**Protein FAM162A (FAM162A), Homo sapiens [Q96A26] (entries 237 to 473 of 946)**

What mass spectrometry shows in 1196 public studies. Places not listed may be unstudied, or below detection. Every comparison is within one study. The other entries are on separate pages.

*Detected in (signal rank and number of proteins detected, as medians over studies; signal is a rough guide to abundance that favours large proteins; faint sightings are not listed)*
glioblastoma primary cells | no. 1000 of 3200 (1 study)
HSMM-C3 cells | no. 1200 of 4100 (1 study)
double-positive cells | no. 1400 of 5800 (1 study)
H1299 cells | no. 1600 of 7300 (3 studies, 1200 to 1600)
RC-K8 cells | no. 1600 of 7800 (1 study)
epidermal keratinocytes | no. 1100 of 3400 (2 studies, 890 to 1300)
MIA PaCa-2 cells | no. 1400 of 5600 (10 studies, middle half 1000 to 1800)
meningioma | no. 860 of 2100 (1 study)
SK-N-BE(2)-C cells | no. 1300 of 4700 (1 study)
HD-MB03 cells | no. 1200 of 4300 (2 studies, 900 to 1600)
KG-1 cells | no. 1500 of 6000 (1 study)
meninges | no. 930 of 2400 (1 study)
bronchial epithelial cells (Homo sapiens with Severe acute respiratory syndrome coronavirus 2) | no. 1400 of 5400 (1 study)
placenta barrier model | no. 1600 of 7000 (1 study)
CD4+ CAR-T cells | no. 1400 of 5100 (1 study)
CD4+CCR6+ T cells | no. 1300 of 5000 (1 study)
HEK293 cells | no. 1500 of 6000 (42 studies, middle half 1000 to 1900)
ovarian tumor | no. 1600 of 7300 (3 studies, 870 to 2300)
synovial fibroblasts | no. 1200 of 4100 (2 studies, 830 to 1600)
HBEC3-KT cells | no. 1300 of 4600 (1 study)
craniopharyngioma | no. 1200 of 3600 (1 study)
breast | no. 1500 of 5900 (3 studies, 1100 to 3300)
intracellular in epithelial cells (Pseudomonas aeruginosa with Homo sapiens) | no. 1300 of 4200 (1 study)
CD4+ T cells | no. 1400 of 5200 (4 studies, 560 to 1700)
high-grade glioma | no. 1300 of 4600 (1 study)
kidney | no. 1100 of 3100 (8 studies, middle half 870 to 1600)
ReN-derived astrocytes | no. 940 of 2300 (1 study)
paraganglioma | no. 1200 of 3500 (1 study)
OVSAHO cells | no. 1400 of 5000 (1 study)
EA.hy926 cells | no. 1700 of 7900 (2 studies, 1400 to 2100)
monocyte-derived macrophages | no. 1400 of 5000 (8 studies, middle half 1200 to 1900)
PLB-985 cells | no. 1500 of 5900 (1 study)
peripheral blood leukocytes | no. 1300 of 4100 (1 study)
HEK293T cells | no. 1500 of 5600 (36 studies, middle half 1100 to 1800)
adrenal medulla | no. 970 of 2400 (1 study)
RPTEC/TERT1 cells | no. 1300 of 4000 (1 study)
occipital cortex | no. 1200 of 3800 (1 study)
PC-3 and PC-3M cells | no. 1000 of 2600 (1 study)
neurons | no. 1500 of 5800 (1 study)
HCT-15 cells | no. 1500 of 5900 (2 studies, 960 to 2100)
skeletal muscle organoids | no. 600 of 920 (1 study)
pancreatic tumor | no. 1400 of 5100 (4 studies, 1300 to 3700)
NUGC cells | no. 950 of 2200 (1 study)
MOLM-13 cells | no. 1500 of 5800 (3 studies, 620 to 1700)
WPMY-1 cells | no. 1100 of 3100 (1 study)
ChiPS4 cells | no. 1200 of 3900 (1 study)
blood platelets | no. 1000 of 2600 (4 studies, 850 to 1900)
parietal cortex | no. 1200 of 3700 (1 study)
SNU-C5 cells | no. 1800 of 8000 (1 study)
MCF-7 cells | no. 1500 of 5400 (24 studies, middle half 1100 to 2000)
amnion | no. 940 of 2100 (1 study)
epidermis | no. 880 of 1900 (3 studies, 600 to 1200)
NCI-H929 cells | no. 1900 of 8500 (1 study)
SUIT-2.028 cells | no. 850 of 1700 (1 study)
adipocytes | no. 1300 of 3700 (2 studies, 650 to 1800)
Ramos cells | no. 1500 of 5400 (4 studies, 620 to 3400)
glioma stem cells | no. 1700 of 7000 (3 studies, 1100 to 1900)
neuroblastoma cells | no. 1100 of 2700 (2 studies, 860 to 1300)
SupT1 cells | no. 990 of 2300 (1 study)
embryo | no. 710 of 1200 (1 study)
N/TERT-1 keratinocytes | no. 1700 of 6900 (1 study)
liver spheroids | no. 1300 of 3700 (2 studies, 530 to 2000)
HGEK-16 gingival keratinocytes (Homo sapiens with Aggregatibacter actinomycetemcomitans) | no. 1200 of 3300 (1 study)
femoral artery | no. 1300 of 3600 (1 study)
retina | no. 1300 of 4100 (2 studies, 1000 to 1600)
intestinal epithelial cell monolayers | no. 1500 of 5500 (1 study)
OVCAR-8 cells | no. 1600 of 6000 (3 studies, 1100 to 1900)
KURAMOCHI cells | no. 1500 of 5100 (1 study)
Caco-2 cells (Homo sapiens with Severe acute respiratory syndrome coronavirus 2) | no. 1500 of 5100 (4 studies, 1300 to 2400)
pancreatic ductal adenocarcinoma cells | no. 800 of 1400 (1 study)
IMR-90 cells | no. 1800 of 7500 (1 study)
HT-1080 cells | no. 1700 of 6600 (4 studies, 1000 to 2900)
HLE-B3 cells | no. 1400 of 4600 (1 study)
GP2d cells | no. 1700 of 6200 (1 study)
fibroblasts | no. 1700 of 6800 (3 studies, 1400 to 3000)
subcutaneous adipose tissue | no. 1300 of 3900 (3 studies, 310 to 1600)
mature monocyte-derived dendritic cells | no. 1300 of 3800 (1 study)
frontal cortex | no. 1300 of 3900 (4 studies, 350 to 2600)
H460 cells | no. 1500 of 4800 (2 studies, 980 to 2000)
UM-UC-3 cells | no. 1500 of 5200 (1 study)
T47D cells | no. 1300 of 3800 (7 studies, 650 to 3100)
BEAS-2B cells | no. 1500 of 5100 (2 studies, 1500 to 1600)
PEER cells | no. 1300 of 3400 (1 study)
Huh7 cells (Homo sapiens with SARS coronavirus) | no. 1700 of 6500 (1 study)
A549-hACE2 cells | no. 1800 of 6700 (1 study)
neural progenitor cells | no. 1800 of 7300 (3 studies, 1600 to 3300)
MNT-1 cells | no. 1600 of 5800 (2 studies, 1200 to 2100)
SeAx cells | no. 1300 of 3500 (1 study)
HGEK-16 gingival keratinocytes (Homo sapiens with Aggregatibacter aphrophilus) | no. 1200 of 3300 (1 study)
OCI-AML5 cells | no. 1700 of 5900 (1 study)
ARPE-19 cells | no. 1800 of 6600 (2 studies, 1500 to 2100)
SET-2 cells | no. 1700 of 5900 (1 study)
K562 cells | no. 1700 of 6200 (18 studies, middle half 1200 to 2600)
SF188 cells | no. 1200 of 2800 (1 study)
AML cells | no. 1700 of 5800 (4 studies, 750 to 2500)
air-liquid interface bronchial epithelial cultures (Homo sapiens with Rhinovirus C) | no. 960 of 1900 (1 study)
myoblasts (Homo sapiens with Zika virus) | no. 1300 of 3300 (1 study)
aortic endothelial cells | no. 1700 of 6100 (2 studies, 1300 to 2100)
SIG-M5 cells | no. 1700 of 5800 (1 study)
BPH1 cells | no. 870 of 1600 (1 study)
ME-1 cells | no. 1700 of 5800 (1 study)
OECM-1 cells | no. 1800 of 6700 (1 study)
HCT116 cells | no. 1600 of 5400 (32 studies, middle half 1300 to 2300)
gingival epithelial cells | no. 750 of 1100 (1 study)
induced pluripotent stem cells | no. 1900 of 7500 (16 studies, middle half 1600 to 2200)
exocrine pancreas parenchyma | no. 1100 of 2500 (1 study)
NB4 cells | no. 1600 of 4900 (2 studies, 1500 to 1600)
SW480 cells | no. 1800 of 6700 (8 studies, middle half 1500 to 2100)
sputum | no. 970 of 1800 (1 study)
HAP1 cells | no. 1900 of 7100 (10 studies, middle half 1500 to 2300)
DLD-1 cells | no. 1500 of 4200 (8 studies, middle half 1300 to 1900)
BT-549 cells | no. 1900 of 7000 (3 studies, 1100 to 3900)
LM3 cells | no. 1700 of 5300 (1 study)
HUVEC | no. 1800 of 6500 (5 studies, 1400 to 3600)
HGEK-16 gingival keratinocytes | no. 1300 of 3100 (1 study)
peripheral blood leukemia cells | no. 1700 of 5600 (3 studies, 1600 to 1700)
kidney tubules | no. 1600 of 5000 (1 study)
tonsil | no. 1600 of 5000 (1 study)
diffuse intrinsic pontine glioma cells | no. 1200 of 2600 (1 study)
BT12 cells | no. 1100 of 2400 (1 study)
Hep3B2.1-7 cells | no. 1900 of 6600 (1 study)
Huh-7 Lunet cells | no. 1200 of 2700 (1 study)
MDA-MB-436 cells | no. 930 of 1600 (1 study)
peripheral blood AML blasts | no. 1700 of 5500 (1 study)
Huh7 cells (Homo sapiens with Severe acute respiratory syndrome coronavirus 2) | no. 1800 of 5900 (2 studies, 1300 to 2300)
HEL cells | no. 1700 of 5500 (1 study)
HGEK-16 gingival keratinocytes (Homo sapiens with Aggregatibacter aphrophilus with Aggregatibacter actinomycetemcomitans) | no. 1300 of 3300 (1 study)
DKFZ-BT66 cells | no. 1800 of 5700 (1 study)
hippocampus | no. 1500 of 4100 (4 studies, 590 to 3200)
OCI-AML2 cells | no. 1700 of 5200 (2 studies)
A549-hACE2 cells (Homo sapiens with Severe acute respiratory syndrome coronavirus 2) | no. 1900 of 6700 (1 study)
MFM223 and MDA-MB-231 cells | no. 1900 of 6900 (1 study)
telencephalic organoids | no. 1800 of 5900 (1 study)
skin fibroblasts | no. 1800 of 5700 (3 studies, 1700 to 5400)
OE33 cells | no. 1600 of 4600 (2 studies, 1500 to 1600)
KGN cells | no. 1500 of 4100 (3 studies, 840 to 2600)
monocyte-derived mature dendritic cells | no. 1500 of 3900 (1 study)
HEK293 Flp-In cells | no. 2200 of 8400 (1 study)
skull bone marrow | no. 1500 of 4300 (1 study)
LS1034 cells | no. 2100 of 7900 (1 study)
iPSC-derived myoblasts | no. 1800 of 5700 (1 study)
pancreatic islets | no. 1600 of 4700 (3 studies, 990 to 2100)
acute myeloid leukemia cells | no. 1500 of 4300 (1 study)
epidermis of skin equivalent | no. 1400 of 3700 (1 study)
mature monocyte-derived dendritic cells (Homo sapiens with human herpesvirus 1) | no. 1500 of 3800 (1 study)
monocyte-derived mature dendritic cells (Homo sapiens with Human alphaherpesvirus 1) | no. 1500 of 3900 (1 study)
pelvis | no. 1700 of 5400 (1 study)
U-87 MG cells | no. 1700 of 5200 (4 studies, 700 to 2200)
iPSC-derived neurons | no. 2000 of 6800 (6 studies, 920 to 2500)
HFE145 cells | no. 1200 of 2400 (1 study)
kidney tubulointerstitium | no. 2000 of 6800 (1 study)
pancreatic cancer cells | no. 1900 of 6300 (3 studies, 1100 to 2500)
coronary artery endothelial cells | no. 1600 of 4700 (3 studies, 1200 to 1800)
cultured breast cell line | no. 2000 of 6900 (1 study)
podocytes | no. 1200 of 2700 (2 studies, 1100 to 1300)
OMM2.3 cells | no. 1400 of 3300 (1 study)
IMR-32 cells | no. 1300 of 3200 (1 study)
low-grade serous ovarian carcinoma cell lines | no. 1800 of 5500 (1 study)
hematopoietic stem cells | no. 1400 of 3500 (1 study)
blood | no. 1400 of 3400 (1 study)
bladder cancer cell lines | no. 1700 of 4900 (1 study)
glioblastoma stem cells | no. 1200 of 2500 (1 study)
NT2 cells | no. 1900 of 6100 (2 studies, 1100 to 2700)
visceral adipose tissue | no. 1200 of 2300 (1 study)
dermal lymphatic endothelial cells | no. 1700 of 4600 (1 study)
lung microvascular endothelial cells | no. 1600 of 4600 (1 study)
BT-474 cells | no. 2100 of 7700 (2 studies, 1800 to 2400)
pancreatic tumor epithelium | no. 1400 of 3200 (1 study)
LPS141 cells | no. 2000 of 6600 (1 study)
A549-ACE2 cells (Homo sapiens with Severe acute respiratory syndrome-related coronavirus) | no. 1800 of 5700 (1 study)
SK-MEL-239 cells | no. 1700 of 4700 (1 study)
iPSC-derived retinal pigment epithelium | no. 2100 of 7600 (1 study)
temporal lobe | no. 1500 of 3800 (1 study)
thyroid gland | no. 1600 of 4100 (2 studies, 1100 to 2000)
DAOY cells | no. 1900 of 5900 (2 studies, 1200 to 2600)
SK-OV-3 cells | no. 1600 of 4400 (4 studies, 600 to 3200)
colorectal adenoma | no. 1800 of 5200 (2 studies, 1200 to 2300)
A549-ACE2 cells (Homo sapiens with Severe acute respiratory syndrome coronavirus 2) | no. 1900 of 5700 (3 studies, 1800 to 3800)
iPSC-derived astrocytes | no. 2000 of 6800 (4 studies, 1600 to 3100)
cartilage chondrocytes | no. 1400 of 3100 (1 study)
ileum | no. 1500 of 3500 (1 study)
colon submucosa/wall | no. 1400 of 3000 (1 study)
neutrophils | no. 1500 of 3800 (2 studies, 730 to 2300)
HL-60 cells | no. 1900 of 5500 (4 studies, 620 to 3200)
PNT1A cells | no. 1800 of 5300 (1 study)
memory T cells | no. 1900 of 5500 (1 study)
medulla oblongata | no. 1400 of 2900 (1 study)
HPAF-II cells | no. 1300 of 2700 (3 studies, 400 to 1500)
HCC1937 cells | no. 1600 of 4100 (1 study)
P12-ICHIKAWA cells | no. 1500 of 3300 (1 study)
OCI-AML3 cells | no. 1800 of 5100 (2 studies, 1300 to 2300)
A673 cells | no. 2000 of 5900 (2 studies, 1500 to 2400)
mural thrombus | no. 1100 of 1700 (1 study)
myoblasts | no. 1500 of 3400 (1 study)
Huh7 cells (Homo sapiens with Dengue virus) | no. 1100 of 1800 (1 study)
skeletal muscle myotubes | no. 1500 of 3400 (2 studies, 830 to 2200)
C1R cells | no. 1200 of 2200 (1 study)
lentoid bodies | no. 2400 of 8700 (1 study)
proximal colon | no. 1000 of 1600 (1 study)
U1 cells (Homo sapiens with Human immunodeficiency virus 1) | no. 2100 of 6400 (1 study)
LN-18 cells | no. 1200 of 2300 (1 study)
H9 embryonic stem cells | no. 1800 of 4600 (1 study)
NB1 cells | no. 2400 of 8300 (2 studies, 1100 to 3700)
SK-BR-3 cells | no. 1900 of 5600 (3 studies, 790 to 2600)
glioblastoma cells | no. 2200 of 6800 (4 studies, 1400 to 3300)
kidney tubular epithelial cells | no. 2500 of 9200 (1 study)
pancreatic cancer cell lines | no. 1600 of 3500 (1 study)
MKN cells | no. 1200 of 2200 (1 study)
keratinocytes | no. 1700 of 4100 (6 studies, 1200 to 2400)
MelJuSo cells | no. 1900 of 5000 (2 studies, 1500 to 2300)
glioblastoma tumor | no. 1500 of 3100 (1 study)
mature monocyte-derived dendritic cells (Homo sapiens with human herpesvirus 2) | no. 1600 of 3800 (1 study)
CD34+ bone marrow cells | no. 1700 of 4100 (1 study)
chronic lymphocytic leukemia cells | no. 1600 of 3600 (2 studies, 1400 to 1800)
EGI-1 cells | no. 2000 of 5800 (1 study)
SD-1 cells | no. 2000 of 5700 (1 study)
cortical organoids | no. 1900 of 4900 (4 studies, 1500 to 2300)
pluripotent stem cells | no. 2000 of 5600 (1 study)
PL-21 cells | no. 2000 of 5700 (1 study)
skin | no. 1700 of 4200 (6 studies, 1100 to 2000)
thoracic aorta | no. 2200 of 6800 (1 study)
BE(2)-C cells | no. 2000 of 5400 (2 studies, 1600 to 2400)
CCRF-CEM cells | no. 1600 of 3600 (1 study)
SU-DIPGXIII cells | no. 1400 of 2600 (1 study)
MDA-MB-468 cells | no. 2000 of 5600 (5 studies, 1800 to 3800)
endometrium | no. 1700 of 4000 (1 study)
white matter | no. 1600 of 3600 (3 studies, 690 to 1600)
nasal epithelium ALI culture (Homo sapiens with Severe acute respiratory syndrome coronavirus 2) | no. 1800 of 4300 (1 study)
SKM-1 cells | no. 2100 of 6000 (1 study)
Capan-2 cells | no. 1900 of 4900 (1 study)
nasal epithelium ALI culture | no. 1800 of 4300 (1 study)
GAMG cells | no. 2300 of 7000 (2 studies)
liver sinusoidal endothelial cells | no. 2300 of 6800 (1 study)
OKF6/TERT1 cells | no. 1800 of 4100 (1 study)
Huh7 cells (Homo sapiens with MERS coronavirus) | no. 2300 of 6900 (1 study)
MM6 cells | no. 2100 of 5900 (1 study)
iPS cells | no. 1700 of 3800 (4 studies, 1400 to 1900)